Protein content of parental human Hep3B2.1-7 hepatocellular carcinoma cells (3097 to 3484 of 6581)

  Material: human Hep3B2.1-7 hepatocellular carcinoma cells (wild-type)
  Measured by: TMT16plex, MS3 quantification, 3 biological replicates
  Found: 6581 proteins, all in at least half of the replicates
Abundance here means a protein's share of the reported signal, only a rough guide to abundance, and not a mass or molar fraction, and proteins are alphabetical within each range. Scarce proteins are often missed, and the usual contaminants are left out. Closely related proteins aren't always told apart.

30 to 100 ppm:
gene name,description
AAGAB,Alpha- and gamma-adaptin-binding protein p34
AAMP,Angio-associated migratory cell protein
AATF,Protein AATF
ABCB1,ATP-dependent translocase ABCB1
ABCB10,"ATP-binding cassette sub-family B member 10, mitochondrial"
ABCC4,ATP-binding cassette sub-family C member 4
ABI1,Abl interactor 1
ABRAXAS2,BRISC complex subunit Abraxas 2
ACAA1,"3-ketoacyl-CoA thiolase, peroxisomal"
ACBD6,Acyl-CoA-binding domain-containing protein 6
ACTR10,Actin-related protein 10
ACTR1A,Alpha-centractin
ADPRS,ADP-ribosylhydrolase ARH3
AGPAT2,1-acyl-sn-glycerol-3-phosphate acyltransferase beta
AGPAT3,1-acyl-sn-glycerol-3-phosphate acyltransferase gamma
AIFM2,Ferroptosis suppressor protein 1
AKNA,Microtubule organization protein AKNA
AKR1B1,Aldo-keto reductase family 1 member B1
AKT2,RAC-beta serine/threonine-protein kinase
ANAPC7,Anaphase-promoting complex subunit 7
APOL2,Apolipoprotein L2
APOOL,MICOS complex subunit MIC27
ARF4,ADP-ribosylation factor 4
ARFGEF1,Brefeldin A-inhibited guanine nucleotide-exchange protein 1
ARHGEF28,Rho guanine nucleotide exchange factor 28
ARL6IP5,PRA1 family protein 3
ARMC8,Armadillo repeat-containing protein 8
ASCC2,Activating signal cointegrator 1 complex subunit 2
ATL2,Atlastin-2
ATP5MJ,"ATP synthase F(0) complex subunit j, mitochondrial"
ATP5MK,"ATP synthase F(0) complex subunit k, mitochondrial"
ATP6V1H,V-type proton ATPase subunit H
ATR,Serine/threonine-protein kinase ATR
BRCC3,Lys-63-specific deubiquitinase BRCC36
BRK1,Protein BRICK1
CACTIN,Splicing factor Cactin
CASP4,Caspase-4
CBX4,E3 SUMO-protein ligase CBX4
CBX8,Chromobox protein homolog 8
CC2D1B,Coiled-coil and C2 domain-containing protein 1B
CCDC51,Mitochondrial potassium channel
CCDC88C,Protein Daple
CCDC9,Coiled-coil domain-containing protein 9
CCNB1,G2/mitotic-specific cyclin-B1
CDC42EP4,Cdc42 effector protein 4
CDK13,Cyclin-dependent kinase 13
CDK17,Cyclin-dependent kinase 17
CDK2AP1,Cyclin-dependent kinase 2-associated protein 1
CDK5RAP2,CDK5 regulatory subunit-associated protein 2
CETN2,Centrin-2
CHAF1B,Chromatin assembly factor 1 subunit B
CHTOP,Chromatin target of PRMT1 protein
CIAO1,Probable cytosolic iron-sulfur protein assembly protein CIAO1
CKM,Creatine kinase M-type
CLU,Clusterin
COA6,Cytochrome c oxidase assembly factor 6 homolog
COASY,Bifunctional coenzyme A synthase
COG4,Conserved oligomeric Golgi complex subunit 4
COPS7B,COP9 signalosome complex subunit 7b
COPS8,COP9 signalosome complex subunit 8
COQ8A,"Atypical kinase COQ8A, mitochondrial"
COX15,Heme A synthase COX15
COX19,Cytochrome c oxidase assembly protein COX19
COX20,"Cytochrome c oxidase assembly protein COX20, mitochondrial"
COX6C,Cytochrome c oxidase subunit 6C
CPM,Carboxypeptidase M
CPS1,"Carbamoyl-phosphate synthase [ammonia], mitochondrial"
CPVL,Probable serine carboxypeptidase CPVL
CRACD,Capping protein-inhibiting regulator of actin dynamics
CRYBG1,Beta/gamma crystallin domain-containing protein 1
CSNK2A1,Casein kinase II subunit alpha
CSTF2,Cleavage stimulation factor subunit 2
CTDP1,RNA polymerase II subunit A C-terminal domain phosphatase
CWC15,Spliceosome-associated protein CWC15 homolog
CXorf38,Uncharacterized protein CXorf38
DCAKD,Dephospho-CoA kinase domain-containing protein
DCBLD2,"Discoidin, CUB and LCCL domain-containing protein 2"
DDX54,ATP-dependent RNA helicase DDX54
DHRS4,Dehydrogenase/reductase SDR family member 4
DHX57,Putative ATP-dependent RNA helicase DHX57
DMTN,Dematin
DNAJB12,DnaJ homolog subfamily B member 12
DNASE2,Deoxyribonuclease-2-alpha
DNTTIP1,Deoxynucleotidyltransferase terminal-interacting protein 1
DPF2,Zinc finger protein ubi-d4
DPM1,Dolichol-phosphate mannosyltransferase subunit 1
DSN1,Kinetochore-associated protein DSN1 homolog
ECE1,Endothelin-converting enzyme 1
EEFSEC,Selenocysteine-specific elongation factor
EIF1,Eukaryotic translation initiation factor 1
EIF2B5,Translation initiation factor eIF2B subunit epsilon
EIF2D,Eukaryotic translation initiation factor 2D
EIF4E,Eukaryotic translation initiation factor 4E
ELMOD2,ELMO domain-containing protein 2
EMC3,ER membrane protein complex subunit 3
ENDOD1,Endonuclease domain-containing 1 protein
ENDOG,"Endonuclease G, mitochondrial"
EPS15,Epidermal growth factor receptor substrate 15
ERG28,Ergosterol biosynthetic protein 28 homolog
ETHE1,"Persulfide dioxygenase ETHE1, mitochondrial"
EXOSC1,Exosome complex component CSL4
FAM114A1,Protein NOXP20
FAM120B,Constitutive coactivator of peroxisome proliferator-activated receptor gamma
FAU,Ubiquitin-like FUBI-ribosomal protein eS30 fusion protein
FCHO2,F-BAR domain only protein 2
FDFT1,Squalene synthase
FHL3,Four and a half LIM domains protein 3
FN3KRP,Ketosamine-3-kinase
FNBP1,Formin-binding protein 1
FRG1,Protein FRG1
GABPA,GA-binding protein alpha chain
GADD45GIP1,Large ribosomal subunit protein mL64
GCC1,GRIP and coiled-coil domain-containing protein 1
GCFC2,Intron Large complex component GCFC2
GCSH,"Glycine cleavage system H protein, mitochondrial"
GID8,Glucose-induced degradation protein 8 homolog
GINS3,DNA replication complex GINS protein PSF3
GNB2,Guanine nucleotide-binding protein G(I)/G(S)/G(T) subunit beta-2
GNPNAT1,Glucosamine 6-phosphate N-acetyltransferase
GPC1,Glypican-1
GPD1L,Glycerol-3-phosphate dehydrogenase 1-like protein
GPR89B,Golgi pH regulator B
GPX8,Probable glutathione peroxidase 8
GTPBP6,Putative GTP-binding protein 6
HGFAC,Hepatocyte growth factor activator serine protease
HIRIP3,HIRA-interacting protein 3
HMGA2,High mobility group protein HMGI-C
HNMT,Histamine N-methyltransferase
HOMER3,Homer protein homolog 3
HOOK3,Protein Hook homolog 3
HS1BP3,HCLS1-binding protein 3
HSD17B7,3-keto-steroid reductase/17-beta-hydroxysteroid dehydrogenase 7
IKBKG,NF-kappa-B essential modulator
INTS10,Integrator complex subunit 10
INTS5,Integrator complex subunit 5
INTS6,Integrator complex subunit 6
INTS7,Integrator complex subunit 7
IPO8,Importin-8
IQSEC1,IQ motif and SEC7 domain-containing protein 1
IRF2BP1,Interferon regulatory factor 2-binding protein 1
JAK1,Tyrosine-protein kinase JAK1
JUNB,Transcription factor JunB
KAT8,Histone acetyltransferase KAT8
KIF15,Kinesin-like protein KIF15
KIFBP,KIF-binding protein
KLC4,Kinesin light chain 4
KPNA6,Importin subunit alpha-7
KRAS,GTPase KRas
LAMTOR1,Ragulator complex protein LAMTOR1
LANCL1,Glutathione S-transferase LANCL1
LCLAT1,Lysocardiolipin acyltransferase 1
LDLR,Low-density lipoprotein receptor
LGALS8,Galectin-8
LIMD1,LIM domain-containing protein 1
LIN7A,Protein lin-7 homolog A
LOXL4,Lysyl oxidase homolog 4
LPCAT1,Lysophosphatidylcholine acyltransferase 1
LPCAT3,Lysophospholipid acyltransferase 5
LRRC57,Leucine-rich repeat-containing protein 57
LRRFIP2,Leucine-rich repeat flightless-interacting protein 2
LRWD1,Leucine-rich repeat and WD repeat-containing protein 1
LZIC,Protein LZIC
MAGT1,Dolichyl-diphosphooligosaccharide--protein glycosyltransferase subunit MAGT1
MAP2K3,Dual specificity mitogen-activated protein kinase kinase 3
MAP7D1,MAP7 domain-containing protein 1
MAP7D3,MAP7 domain-containing protein 3
MAZ,Myc-associated zinc finger protein
MBD3,Methyl-CpG-binding domain protein 3
MECP2,Methyl-CpG-binding protein 2
MED16,Mediator of RNA polymerase II transcription subunit 16
METTL1,tRNA (guanine-N(7)-)-methyltransferase
MEX3D,RNA-binding protein MEX3D
MINPP1,Multiple inositol polyphosphate phosphatase 1
MLH1,DNA mismatch repair protein Mlh1
MLLT1,Protein ENL
MMP14,Matrix metalloproteinase-14
MORC3,MORC family CW-type zinc finger protein 3
MPP1,55 kDa erythrocyte membrane protein
MRM1,"rRNA methyltransferase 1, mitochondrial"
MRPL17,Large ribosomal subunit protein bL17m
MRPL20,Large ribosomal subunit protein bL20m
MRPL53,Large ribosomal subunit protein mL53
MRPS17,Small ribosomal subunit protein uS17m
MRPS34,Small ribosomal subunit protein mS34
MSH3,DNA mismatch repair protein Msh3
MT-CO2,Cytochrome c oxidase subunit 2
MTCL1,Microtubule cross-linking factor 1
MTPAP,"Poly(A) RNA polymerase, mitochondrial"
N4BP2,NEDD4-binding protein 2
NAA20,N-alpha-acetyltransferase 20
NAA35,"N-alpha-acetyltransferase 35, NatC auxiliary subunit"
NAXD,ATP-dependent (S)-NAD(P)H-hydrate dehydratase
NBN,Nibrin
NCKIPSD,NCK-interacting protein with SH3 domain
NDE1,Nuclear distribution protein nudE homolog 1
NDRG1,Protein NDRG1
NDUFA11,NADH dehydrogenase [ubiquinone] 1 alpha subcomplex subunit 11
NDUFS8,"NADH dehydrogenase [ubiquinone] iron-sulfur protein 8, mitochondrial"
NECTIN2,Nectin-2
NEDD4,E3 ubiquitin-protein ligase NEDD4
NEDD8,Ubiquitin-like protein NEDD8
NMI,N-myc-interactor
NPC1,NPC intracellular cholesterol transporter 1
NPM3,Nucleoplasmin-3
NRBP1,Nuclear receptor-binding protein
NSL1,Kinetochore-associated protein NSL1 homolog
NSUN5,28S rRNA (cytosine-C(5))-methyltransferase
NT5C,"5'(3')-deoxyribonucleotidase, cytosolic type"
NTMT1,N-terminal Xaa-Pro-Lys N-methyltransferase 1
NUBP1,Cytosolic Fe-S cluster assembly factor NUBP1
NUMB,Protein numb homolog
NUP42,Nucleoporin NUP42
OARD1,ADP-ribose glycohydrolase OARD1
OCLN,Occludin
OTULIN,Ubiquitin thioesterase otulin
OXSR1,Serine/threonine-protein kinase OSR1
PAAF1,Proteasomal ATPase-associated factor 1
PALS1,Protein PALS1
PARD6B,Partitioning defective 6 homolog beta
PAXBP1,PAX3- and PAX7-binding protein 1
PCBP3,Poly(rC)-binding protein 3
PCIF1,mRNA (2'-O-methyladenosine-N(6)-)-methyltransferase
PDCD6,Programmed cell death protein 6
PDPR,"Pyruvate dehydrogenase phosphatase regulatory subunit, mitochondrial"
PDXK,Pyridoxal kinase
PDZD8,PDZ domain-containing protein 8
PEX1,Peroxisomal ATPase PEX1
PEX14,Peroxisomal membrane protein PEX14
PHKG2,"Phosphorylase b kinase gamma catalytic chain, liver/testis isoform"
PHLDA1,Pleckstrin homology-like domain family A member 1
PIGK,GPI-anchor transamidase
PIH1D1,PIH1 domain-containing protein 1
PKP4,Plakophilin-4
PLA2G12B,Group XIIB secretory phospholipase A2-like protein
PNISR,Arginine/serine-rich protein PNISR
PNKD,Probable thioesterase PNKD
POLA2,DNA polymerase alpha subunit B
POLE,DNA polymerase epsilon catalytic subunit A
POLR1F,DNA-directed RNA polymerase I subunit RPA43
POLR2J,DNA-directed RNA polymerase II subunit RPB11-a
PPCS,Phosphopantothenate--cysteine ligase
PPIH,Peptidyl-prolyl cis-trans isomerase H
PPIL3,Peptidyl-prolyl cis-trans isomerase-like 3
PPM1A,Protein phosphatase 1A
PPM1B,Protein phosphatase 1B
PPOX,Protoporphyrinogen oxidase
PPP1R21,Protein phosphatase 1 regulatory subunit 21
PPP4C,Serine/threonine-protein phosphatase 4 catalytic subunit
PPP4R1,Serine/threonine-protein phosphatase 4 regulatory subunit 1
PRCC,Proline-rich protein PRCC
PRKCI,Protein kinase C iota type
PRPS1,Ribose-phosphate pyrophosphokinase 1
PRRC2B,Protein PRRC2B
PRXL2B,Prostamide/prostaglandin F synthase
PSMB8,Proteasome subunit beta type-8
PSMG1,Proteasome assembly chaperone 1
PSMG2,Proteasome assembly chaperone 2
PTER,N-acetyltaurine hydrolase
PTGFRN,Prostaglandin F2 receptor negative regulator
PTGR2,Prostaglandin reductase 2
PVR,Poliovirus receptor
Q6ZSR9,Uncharacterized protein FLJ45252
QNG1,Queuosine 5'-phosphate N-glycosylase/hydrolase
RAB11FIP1,Rab11 family-interacting protein 1
RAB4A,Ras-related protein Rab-4A
RABEPK,Rab9 effector protein with kelch motifs
RABGGTA,Geranylgeranyl transferase type-2 subunit alpha
RANBP6,Ran-binding protein 6
RAP1GDS1,Rap1 GTPase-GDP dissociation stimulator 1
RB1CC1,RB1-inducible coiled-coil protein 1
RBIS,Ribosomal biogenesis factor
RBM3,RNA-binding protein 3
RBM5,RNA-binding protein 5
RBM7,RNA-binding protein 7
RBMS1,"RNA-binding motif, single-stranded-interacting protein 1"
RCL1,RNA 3'-terminal phosphate cyclase-like protein
RECQL5,ATP-dependent DNA helicase Q5
RHOB,Rho-related GTP-binding protein RhoB
RIN1,Ras and Rab interactor 1
RING1,E3 ubiquitin-protein ligase RING1
RMDN3,Regulator of microtubule dynamics protein 3
RNASEH2A,Ribonuclease H2 subunit A
RNF2,E3 ubiquitin-protein ligase RING2
RPS28,Small ribosomal subunit protein eS28
RPUSD2,Pseudouridylate synthase RPUSD2
RREB1,Ras-responsive element-binding protein 1
RRP7A,Ribosomal RNA-processing protein 7 homolog A
RTF2,Replication termination factor 2
S100A13,Protein S100-A13
SCARB1,Scavenger receptor class B member 1
SCARB2,Lysosome membrane protein 2
SCYL2,SCY1-like protein 2
SDC2,Syndecan-2
SDSL,Serine dehydratase-like
SEC14L2,SEC14-like protein 2
SEMA7A,Semaphorin-7A
SEPTIN8,Septin-8
SERPINE1,Plasminogen activator inhibitor 1
SF3B4,Splicing factor 3B subunit 4
SGF29,SAGA-associated factor 29
SH3BP5L,SH3 domain-binding protein 5-like
SH3GLB1,Endophilin-B1
SH3KBP1,SH3 domain-containing kinase-binding protein 1
SHCBP1,SHC SH2 domain-binding protein 1
SIPA1L3,Signal-induced proliferation-associated 1-like protein 3
SKA3,Spindle and kinetochore-associated protein 3
SLBP,Histone RNA hairpin-binding protein
SLC33A1,Acetyl-coenzyme A transporter 1
SLC35C1,GDP-fucose transporter 1
SLC4A7,Sodium bicarbonate cotransporter 3
SLC7A1,High affinity cationic amino acid transporter 1
SMAP1,Stromal membrane-associated protein 1
SMARCD1,SWI/SNF-related matrix-associated actin-dependent regulator of chromatin subfamily D member 1
SMURF2,E3 ubiquitin-protein ligase SMURF2
SNAPIN,SNARE-associated protein Snapin
SNRPD3,Small nuclear ribonucleoprotein Sm D3
SNRPF,Small nuclear ribonucleoprotein F
SP3,Transcription factor Sp3
SPAG5,Sperm-associated antigen 5
SPAG7,Sperm-associated antigen 7
SPARC,SPARC
SPNS1,Protein spinster homolog 1
SRA1,Steroid receptor RNA activator 1
SRCAP,Helicase SRCAP
ST14,Suppressor of tumorigenicity 14 protein
ST6GAL1,"Beta-galactoside alpha-2,6-sialyltransferase 1"
STAT5B,Signal transducer and activator of transcription 5B
STBD1,Starch-binding domain-containing protein 1
STK10,Serine/threonine-protein kinase 10
STK24,Serine/threonine-protein kinase 24
STK26,Serine/threonine-protein kinase 26
STK38,Serine/threonine-protein kinase 38
STRN,Striatin
STX4,Syntaxin-4
SURF4,Surfeit locus protein 4
SURF6,Surfeit locus protein 6
SYVN1,E3 ubiquitin-protein ligase synoviolin
TAF5,Transcription initiation factor TFIID subunit 5
TAF6,Transcription initiation factor TFIID subunit 6
TAF7,Transcription initiation factor TFIID subunit 7
TAP1,Antigen peptide transporter 1
TAPBP,Tapasin
TARBP2,RISC-loading complex subunit TARBP2
TBC1D10B,TBC1 domain family member 10B
TCF25,Ribosome quality control complex subunit TCF25
TDP2,Tyrosyl-DNA phosphodiesterase 2
THOC6,THO complex subunit 6
TIMM23,Mitochondrial import inner membrane translocase subunit Tim23
TIMM8B,Mitochondrial import inner membrane translocase subunit Tim8 B
TMEM126A,Transmembrane protein 126A
TMEM160,Transmembrane protein 160
TMF1,TATA element modulatory factor
TNPO2,Transportin-2
TOE1,Target of EGR1 protein 1
TOR1AIP2,Torsin-1A-interacting protein 2
TP53I3,Quinone oxidoreductase PIG3
TPMT,Thiopurine S-methyltransferase
TRAPPC9,Trafficking protein particle complex subunit 9
TRIM21,E3 ubiquitin-protein ligase TRIM21
TRIM33,E3 ubiquitin-protein ligase TRIM33
TRMT112,Multifunctional methyltransferase subunit TRM112-like protein
TRNT1,"CCA tRNA nucleotidyltransferase 1, mitochondrial"
TSPAN13,Tetraspanin-13
TSPYL1,Testis-specific Y-encoded-like protein 1
TTI1,TELO2-interacting protein 1 homolog
TUBA4A,Tubulin alpha-4A chain
TUBGCP4,Gamma-tubulin complex component 4
TXNDC17,Thioredoxin domain-containing protein 17
UBE2V1,Ubiquitin-conjugating enzyme E2 variant 1
UCKL1,Uridine-cytidine kinase-like 1
UFSP2,Ufm1-specific protease 2
UPF2,Regulator of nonsense transcripts 2
UQCR10,Cytochrome b-c1 complex subunit 9
URB2,Unhealthy ribosome biogenesis protein 2 homolog
UROD,Uroporphyrinogen decarboxylase
UXS1,UDP-glucuronic acid decarboxylase 1
VPS33A,Vacuolar protein sorting-associated protein 33A
VPS52,Vacuolar protein sorting-associated protein 52 homolog
VPS72,Vacuolar protein sorting-associated protein 72 homolog
YES1,Tyrosine-protein kinase Yes
YIPF5,Protein YIPF5
ZHX2,Zinc fingers and homeoboxes protein 2
ZMAT2,Zinc finger matrin-type protein 2
ZMYM4,Zinc finger MYM-type protein 4
ZNF318,Zinc finger protein 318
ZNF579,Zinc finger protein 579
ZNRD2,Protein ZNRD2
ZW10,Centromere/kinetochore protein zw10 homolog